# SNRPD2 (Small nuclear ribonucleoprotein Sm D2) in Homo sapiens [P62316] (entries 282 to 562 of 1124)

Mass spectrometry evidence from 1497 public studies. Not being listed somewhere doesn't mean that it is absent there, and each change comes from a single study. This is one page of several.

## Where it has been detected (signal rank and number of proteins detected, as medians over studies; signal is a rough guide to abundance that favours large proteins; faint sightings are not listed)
  PeTa cells: rank 420 of 3700 (1 study)
  umbilical vein endothelial cells: rank 450 of 4100 (6 studies, 350 to 670)
  microglia: rank 600 of 7200 (1 study)
  HCC827 cells: rank 470 of 4500 (2 studies, 360 to 590)
  SK-MEL-28 cells: rank 590 of 7000 (2 studies, 310 to 870)
  iPSC-derived neurons: rank 580 of 6800 (6 studies, 330 to 2100)
  iPSC-derived endothelial cells: rank 580 of 6700 (1 study)
  HaCaT cells: rank 340 of 2300 (10 studies, middle half 280 to 440)
  Ewing sarcoma xenograft tumors (Homo sapiens with Mus musculus): rank 530 of 5600 (1 study)
  A375R cells: rank 540 of 5600 (1 study)
  SK-N-SH cells (Homo sapiens with Severe acute respiratory syndrome coronavirus 2): rank 490 of 4600 (1 study)
  iPSC-derived astrocytes: rank 600 of 6800 (4 studies, 350 to 1400)
  A549-ACE2 cells (Homo sapiens with Severe acute respiratory syndrome-related coronavirus): rank 550 of 5700 (1 study)
  iPSC-derived midbrain progenitor cells: rank 590 of 6700 (1 study)
  HPAF-II cells: rank 450 of 3800 (2 studies, 440 to 450)
  MUTZ-3 cells: rank 470 of 4200 (1 study)
  WM239A cells: rank 620 of 7200 (1 study)
  22Rv1 cells: rank 520 of 5100 (9 studies, middle half 490 to 760)
  N/TERT-1 keratinocytes: rank 600 of 6900 (1 study)
  iPSC-derived cardiac cells: rank 600 of 6800 (1 study)
  cerebral organoids: rank 540 of 5400 (9 studies, middle half 350 to 770)
  RPTEC/TERT1 cells: rank 430 of 3300 (2 studies, 270 to 590)
  embryoid bodies: rank 640 of 7200 (1 study)
  HPDE cells: rank 380 of 2500 (1 study)
  hTERT RPE-1 cells: rank 640 of 7100 (3 studies, 550 to 1300)
  liver sinusoidal endothelial cells: rank 630 of 6800 (1 study)
  aortic endothelial cells: rank 590 of 6100 (2 studies, 470 to 720)
  vertebral bone marrow: rank 210 of 760 (1 study)
  Capan-2 cells: rank 370 of 2400 (3 studies, 350 to 500)
  A431/CCKBR cells: rank 450 of 3500 (1 study)
  ovarian tumor: rank 650 of 7300 (3 studies, 480 to 810)
  ML-2 cells: rank 580 of 5800 (1 study)
  H1688 cells: rank 360 of 2200 (1 study)
  OMM2.5 cells: rank 440 of 3400 (1 study)
  DLD-1 cells: rank 480 of 3800 (9 studies, middle half 360 to 540)
  Caco-2 cells: rank 520 of 4500 (7 studies, 350 to 1900)
  AMO-1 cells: rank 480 of 3900 (2 studies, 390 to 580)
  143B cells: rank 520 of 4500 (1 study)
  PC-3 cells: rank 620 of 6400 (9 studies, middle half 490 to 1100)
  iPSC-derived neural cells: rank 700 of 8300 (1 study)
  kidney tubular epithelial cells: rank 740 of 9200 (1 study)
  lung airway cells: rank 300 of 1500 (1 study)
  OECM-1 cells: rank 630 of 6700 (1 study)
  pancreatic duct-like organoids: rank 560 of 5200 (2 studies, 440 to 680)
  Mono-Mac-6 cells: rank 600 of 6000 (1 study)
  EBC-1 cells: rank 550 of 5000 (2 studies, 450 to 650)
  AsPC-1 cells: rank 490 of 4000 (3 studies, 400 to 860)
  NT2-D1 cells: rank 540 of 4800 (1 study)
  MOLT-4 cells: rank 590 of 5600 (2 studies, 340 to 830)
  iPSC-derived cortical neurons: rank 580 of 5500 (2 studies, 260 to 900)
  U2OS cells: rank 550 of 4800 (20 studies, middle half 290 to 850)
  thyroid gland: rank 500 of 4000 (3 studies, 370 to 760)
  keratinocytes: rank 500 of 4100 (6 studies, 200 to 690)
  dentate gyrus: rank 550 of 4900 (1 study)
  CFPAC-1 cells: rank 370 of 2200 (2 studies, 350 to 390)
  THP-1 cells: rank 530 of 4400 (20 studies, middle half 340 to 730)
  pancreatic cancer cell lines: rank 470 of 3500 (1 study)
  iPSC-derived cardiomyocytes: rank 540 of 4600 (8 studies, middle half 480 to 750)
  WM-266-4 cells: rank 400 of 2500 (1 study)
  CD3+ T cells: rank 440 of 3100 (1 study)
  H9 embryonic stem cells: rank 540 of 4600 (1 study)
  neutrophils: rank 430 of 2900 (5 studies, 180 to 670)
  ascending colon: rank 380 of 2300 (1 study)
  small airway: rank 410 of 2600 (1 study)
  Expi293F cells: rank 470 of 3400 (1 study)
  HCT-15 cells: rank 620 of 5900 (2 studies, 410 to 830)
  H1975 cells: rank 440 of 3000 (1 study)
  PNT1A cells: rank 590 of 5300 (1 study)
  pheochromocytoma cells: rank 490 of 3600 (1 study)
  BT-20 cells: rank 630 of 6000 (2 studies, 570 to 700)
  lung alveoli: rank 340 of 1700 (1 study)
  SiHa cells (Homo sapiens with Human papillomavirus type 16): rank 510 of 3900 (1 study)
  Calu-3 cells (Homo sapiens with Severe acute respiratory syndrome coronavirus 2): rank 710 of 7400 (4 studies, 400 to 1100)
  ACHN cells: rank 480 of 3400 (1 study)
  low-grade serous ovarian carcinoma cell lines: rank 610 of 5500 (1 study)
  COR-L24 cells: rank 760 of 8500 (1 study)
  iPSC-derived astrocytes (Homo sapiens with JC polyomavirus): rank 720 of 7600 (1 study)
  prostate cancer organoids: rank 700 of 7100 (1 study)
  mature scar: rank 310 of 1400 (1 study)
  gingival epithelial cells: rank 280 of 1100 (1 study)
  U-937 cells: rank 580 of 4900 (7 studies, 180 to 900)
  EGI-1 cells: rank 630 of 5800 (1 study)
  honeycomb cyst airway: rank 500 of 3500 (1 study)
  SaOS-2 cells: rank 700 of 7000 (1 study)
  conventional CD4+ T cells: rank 460 of 3000 (1 study)
  jejunal enteroids: rank 680 of 6700 (1 study)
  SNU-423 cells: rank 680 of 6600 (1 study)
  N/TERT keratinocytes: rank 580 of 4700 (1 study)
  THP-1 cells (Homo sapiens with Semliki Forest virus): rank 590 of 4900 (1 study)
  coronary artery endothelial cells: rank 530 of 3900 (4 studies, 380 to 880)
  MEL202 R625G-DEG cells: rank 750 of 7900 (1 study)
  MDA-MB-231 cells: rank 540 of 4100 (40 studies, middle half 360 to 710)
  articular chondrocytes: rank 720 of 7200 (1 study)
  PL45 cells: rank 420 of 2500 (1 study)
  breast cell lines: rank 410 of 2300 (1 study)
  induced hepatocytes: rank 650 of 5900 (1 study)
  valve interstitial cells: rank 740 of 7600 (1 study)
  retinal pigment epithelium: rank 720 of 7100 (1 study)
  HGEK-16 gingival keratinocytes: rank 470 of 3100 (1 study)
  oral squamous cell carcinoma: rank 580 of 4600 (1 study)
  A549-ACE2 cells: rank 640 of 5700 (3 studies, 490 to 650)
  MDA-MB-468 cells: rank 640 of 5600 (5 studies, 510 to 2000)
  ECRF24 cells: rank 490 of 3300 (1 study)
  SK-BR-3 cells: rank 640 of 5600 (3 studies, 610 to 2200)
  SKM-1 cells: rank 670 of 6000 (1 study)
  Hs 766T cells: rank 420 of 2400 (2 studies, 340 to 500)
  pancreatic stroma: rank 630 of 5300 (1 study)
  OV81.2 cells: rank 730 of 7200 (1 study)
  A549-ACE2 cells (Homo sapiens with Severe acute respiratory syndrome coronavirus 2): rank 650 of 5700 (3 studies, 550 to 680)
  A673 cells: rank 670 of 5900 (2 studies, 440 to 890)
  esophagus: rank 590 of 4600 (4 studies, 420 to 1500)
  pluripotent stem cell-derived neurons: rank 550 of 4100 (1 study)
  NB4 cells: rank 610 of 4900 (2 studies, 500 to 710)
  lentoid bodies: rank 810 of 8700 (1 study)
  MD55A3 cells: rank 760 of 7700 (1 study)
  iPSC-derived myoblasts: rank 660 of 5700 (1 study)
  brainstem organoids: rank 480 of 3000 (1 study)
  Ewing sarcoma cells: rank 750 of 7300 (1 study)
  HGEK-16 gingival keratinocytes (Homo sapiens with Aggregatibacter actinomycetemcomitans): rank 510 of 3300 (1 study)
  colon goblet cells: rank 720 of 6800 (1 study)
  testicular peritubular cells: rank 450 of 2600 (2 studies, 390 to 500)
  stem cell-derived islets: rank 610 of 4700 (1 study)
  H4 neuroglioma cells: rank 520 of 3500 (1 study)
  trophoblast stem cells: rank 640 of 5200 (2 studies, 230 to 1000)
  T47D cells: rank 580 of 4300 (8 studies, middle half 430 to 980)
  gingival fibroblasts (Homo sapiens with Human alphaherpesvirus 1): rank 640 of 5200 (1 study)
  LNCaP AI cells: rank 730 of 6700 (1 study)
  hepatic progenitor cells: rank 520 of 3400 (1 study)
  AC16 cells (Homo sapiens with Severe acute respiratory syndrome coronavirus 2): rank 590 of 4400 (1 study)
  SNU-C5 cells (Homo sapiens with Escherichia coli): rank 860 of 9100 (1 study)
  patient-derived glioblastoma cells: rank 570 of 4100 (1 study)
  tumor: rank 710 of 6200 (1 study)
  epithelium overlying fibroblastic foci: rank 450 of 2500 (1 study)
  KM12 cells: rank 670 of 5500 (2 studies, 450 to 900)
  HCC1937 cells: rank 580 of 4100 (1 study)
  alveolar type 2 epithelial cells: rank 460 of 2600 (1 study)
  SNU-C5 cells: rank 820 of 8000 (1 study)
  intrahepatic cholangiocarcinoma cell lines: rank 470 of 2700 (1 study)
  OE33 cells: rank 620 of 4600 (2 studies, 590 to 650)
  hCMEC/D3 cells: rank 680 of 5500 (2 studies, 490 to 870)
  regulatory T cells: rank 510 of 3100 (1 study)
  enteroids: rank 740 of 6300 (1 study)
  low-density neutrophils: rank 530 of 3200 (1 study)
  C-33 A cells: rank 340 of 1400 (1 study)
  A549 cells: rank 740 of 6200 (29 studies, middle half 500 to 880)
  mesangial cells: rank 770 of 6800 (1 study)
  PEO1 cells: rank 740 of 6300 (1 study)
  liver metastasis: rank 780 of 7000 (1 study)
  neuroblastoma cells: rank 450 of 2300 (2 studies, 420 to 480)
  ReN-derived astrocytes: rank 450 of 2300 (1 study)
  BT-549 cells: rank 720 of 5900 (4 studies, 410 to 1100)
  HGEK-16 gingival keratinocytes (Homo sapiens with Aggregatibacter aphrophilus with Aggregatibacter actinomycetemcomitans): rank 540 of 3300 (1 study)
  cancer cell lines: rank 790 of 6900 (2 studies, 410 to 1200)
  fibroblasts (Homo sapiens with Human betaherpesvirus 5): rank 780 of 6900 (1 study)
  skull: rank 620 of 4200 (2 studies, 290 to 940)
  PANC-1 and stellate cell co-culture: rank 450 of 2200 (1 study)
  MelJuSo cells: rank 680 of 5000 (2 studies, 430 to 930)
  C3A cells: rank 560 of 3400 (1 study)
  skin fibroblasts: rank 640 of 4400 (7 studies, 180 to 1300)
  A549 cells (Homo sapiens with Severe acute respiratory syndrome coronavirus 2): rank 610 of 4100 (4 studies, 470 to 800)
  THP-1 cells (Homo sapiens with Mycobacterium marinum): rank 530 of 3100 (1 study)
  Hs 578T cells: rank 730 of 5600 (2 studies, 620 to 840)
  dermal lymphatic endothelial cells: rank 670 of 4600 (1 study)
  JJN-3 cells: rank 900 of 8400 (1 study)
  Caki-1 cells: rank 460 of 2200 (3 studies, 370 to 740)
  cartilage chondrocytes: rank 550 of 3100 (1 study)
  monocyte-derived mature dendritic cells (Homo sapiens with Human alphaherpesvirus 2): rank 620 of 3900 (1 study)
  Huh7 cells (Homo sapiens with Zika virus): rank 420 of 1800 (1 study)
  LN-229 cells: rank 440 of 2000 (2 studies, 300 to 580)
  HepAD38 cells: rank 660 of 4400 (1 study)
  Caki-2 cells: rank 570 of 3300 (1 study)
  fibroblasts: rank 750 of 5700 (6 studies, 170 to 1800)
  ERα-CALUX cells: rank 680 of 4700 (1 study)
  monocyte-derived mature dendritic cells: rank 620 of 3900 (1 study)
  451Lu cells: rank 630 of 4000 (1 study)
  acute myeloid leukemia cells: rank 660 of 4300 (1 study)
  tonsil: rank 600 of 3600 (2 studies, 300 to 900)
  pancreatic tumor: rank 880 of 7600 (3 studies, 480 to 1200)
  GAMG cells: rank 840 of 7000 (2 studies, 690 to 980)
  U251 cells: rank 740 of 5400 (3 studies, 330 to 1000)
  KBM-7 cells: rank 870 of 7500 (1 study)
  chronic lymphocytic leukemia cells: rank 630 of 3800 (3 studies, 300 to 670)
  peripheral blood leukocytes: rank 650 of 4100 (1 study)
  RC-K8 cells: rank 900 of 7800 (1 study)
  BT12 cells: rank 490 of 2400 (1 study)
  cultured breast cell line: rank 850 of 6900 (1 study)
  medial ganglionic eminence: rank 280 of 760 (1 study)
  gastric tumor tissue: rank 400 of 1500 (1 study)
  H226 cells: rank 580 of 3100 (1 study)
  H1944 cells: rank 530 of 2700 (1 study)
  1BR3-hTERT cells: rank 890 of 7400 (1 study)
  astrocytes (Homo sapiens with Human immunodeficiency virus 1 with Severe acute respiratory syndrome coronavirus 2): rank 780 of 5600 (1 study)
  stem cell-derived cardiomyocyte aggregates: rank 650 of 4000 (1 study)
  JSQ-3 cells: rank 590 of 3300 (1 study)
  adipose tissue mast cells: rank 570 of 3000 (1 study)
  duodenum: rank 400 of 1500 (1 study)
  oral squamous cell carcinoma tissue: rank 430 of 1700 (1 study)
  IMR-32 cells: rank 590 of 3200 (1 study)
  ARPE-19 cells: rank 850 of 6600 (2 studies, 800 to 900)
  OKF6/TERT1 cells: rank 680 of 4100 (1 study)
  lung: rank 670 of 4000 (8 studies, middle half 460 to 840)
  Huh7 cells (Homo sapiens with Poliovirus): rank 450 of 1800 (1 study)
  hepatocyte-like cells: rank 610 of 3300 (1 study)
  iPSC-derived neuronal cells: rank 940 of 7600 (1 study)
  MRC-5 cells: rank 640 of 3500 (3 studies, 540 to 960)
  HGEK-16 gingival keratinocytes (Homo sapiens with Aggregatibacter aphrophilus): rank 620 of 3300 (1 study)
  K029A cells: rank 870 of 6600 (1 study)
  pancreatic ductal adenocarcinoma cells: rank 410 of 1400 (1 study)
  HFFF-TERT fibroblasts (Homo sapiens with Human betaherpesvirus 5): rank 900 of 7000 (2 studies, 710 to 1100)
  pancreatic neuroendocrine neoplasm: rank 900 of 7000 (1 study)
  HMC3 cells: rank 970 of 8100 (2 studies, 260 to 1700)
  Huh7 cells (Homo sapiens with SARS coronavirus): rank 870 of 6500 (1 study)
  HK-2 cells (Homo sapiens with Severe acute respiratory syndrome coronavirus 2): rank 710 of 4300 (1 study)
  skin mast cells: rank 590 of 2900 (1 study)
  dorsal subventricular zone: rank 300 of 770 (1 study)
  glioblastoma: rank 640 of 3400 (8 studies, middle half 540 to 780)
  bronchial epithelial cells: rank 660 of 3700 (3 studies, 320 to 1200)
  C-28/I2 cells: rank 680 of 3800 (1 study)
  mesenchymal stem cells: rank 760 of 4800 (4 studies, 420 to 850)
  NCI-H1975 cells: rank 810 of 5500 (2 studies, 330 to 1300)
  pancreatic stellate cells: rank 580 of 2800 (2 studies, 410 to 740)
  pericytes: rank 890 of 6500 (1 study)
  neuroepithelial stem cells: rank 630 of 3200 (1 study)
  HFFF-TERT fibroblasts: rank 920 of 6900 (2 studies, 810 to 1000)
  aortic smooth muscle cells: rank 810 of 5300 (1 study)
  epithelial cells: rank 600 of 2900 (1 study)
  SGBS preadipocytes: rank 570 of 2600 (1 study)
  HFF-1 cells: rank 760 of 4700 (4 studies, 500 to 930)
  CD8+ T cells: rank 540 of 2400 (4 studies, 340 to 1300)
  thoracic aorta: rank 920 of 6800 (1 study)
  foreskin fibroblasts: rank 610 of 3000 (3 studies, 480 to 1300)
  MCF7 and T47D cells: rank 960 of 7400 (1 study)
  Huh-7 Lunet cells: rank 580 of 2700 (1 study)
  A549 cells (Homo sapiens with Simian adenovirus Y25 with Severe acute respiratory syndrome coronavirus 2): rank 900 of 6400 (1 study)
  epidermis of skin equivalent: rank 680 of 3700 (1 study)
  primary hepatocytes: rank 830 of 5400 (2 studies, 720 to 930)
  choroid plexus organoids: rank 890 of 6300 (1 study)
  HEK293T cells (Homo sapiens with Human immunodeficiency virus 1): rank 340 of 890 (1 study)
  NCI-H1568 cells: rank 960 of 7200 (1 study)
  osteoblasts: rank 950 of 7100 (1 study)
  macrophages: rank 710 of 3900 (1 study)
  Huh7 cells (Homo sapiens with MERS coronavirus): rank 940 of 6900 (1 study)
  olfactory neuroepithelial cells: rank 620 of 2900 (1 study)
  A549 cells (Homo sapiens with Human adenovirus C serotype 5): rank 860 of 5600 (1 study)
  H4 cells: rank 820 of 5100 (1 study)
  HFFF-TERT fibroblasts (Homo sapiens with Vaccinia virus): rank 950 of 6900 (2 studies, 780 to 1100)
  monocyte-derived mature dendritic cells (Homo sapiens with Human alphaherpesvirus 1): rank 720 of 3900 (1 study)
  ovarian carcinoma: rank 760 of 4400 (1 study)
  head and neck squamous cell carcinoma tumor: rank 1100 of 9200 (1 study)
  KM12L4a cells: rank 860 of 5600 (1 study)
  cerebellar white matter: rank 340 of 890 (1 study)
  craniopharyngioma: rank 700 of 3600 (1 study)
  bone marrow mesenchymal stromal cells: rank 800 of 4800 (2 studies, 520 to 1100)
  lung tumor: rank 800 of 4700 (5 studies, 670 to 2900)
  jejunal enterocytes: rank 910 of 6200 (1 study)
  fibroblasts (Homo sapiens with human cytomegalovirus): rank 950 of 6600 (1 study)
  LNCaP-abl cells: rank 500 of 1900 (1 study)
  retina: rank 750 of 4100 (2 studies, 370 to 1100)
  NCI-H929 cells: rank 1100 of 8500 (1 study)
  intestinal organoids: rank 400 of 1200 (2 studies, 370 to 430)
  LN-18 cells: rank 560 of 2300 (1 study)
  hepatic stellate cells: rank 940 of 6400 (1 study)
  podocytes: rank 610 of 2700 (2 studies, 430 to 790)
  H292 cells: rank 480 of 1700 (1 study)
  MRC-5 cells (Homo sapiens with Simian adenovirus Y25 with Severe acute respiratory syndrome coronavirus 2): rank 910 of 5900 (1 study)
  high-grade glioma: rank 700 of 3500 (2 studies, 670 to 720)
  iPSC-derived cardioids: rank 800 of 4600 (1 study)
  cervical squamous cell carcinoma cells: rank 950 of 6300 (1 study)
  U1 cells (Homo sapiens with Human immunodeficiency virus 1): rank 960 of 6400 (1 study)
  intracellular in epithelial cells (Pseudomonas aeruginosa with Homo sapiens): rank 780 of 4200 (1 study)
  rectal cancer: rank 760 of 4000 (1 study)
  myospheres: rank 600 of 2500 (1 study)
  nasal epithelium ALI culture: rank 790 of 4300 (1 study)
  GSC456 glioblastoma stem cells: rank 1000 of 7000 (1 study)
  mature monocyte-derived dendritic cells: rank 750 of 3800 (1 study)
  SU.86.86 cells: rank 1100 of 7900 (1 study)
  glioblastoma stem cells: rank 660 of 2900 (2 studies, 590 to 720)
  anterior lens capsule: rank 900 of 5500 (1 study)
  placenta barrier model: rank 1000 of 7000 (1 study)
  vertebra: rank 920 of 5700 (1 study)
  mature monocyte-derived dendritic cells (Homo sapiens with human herpesvirus 1): rank 750 of 3800 (1 study)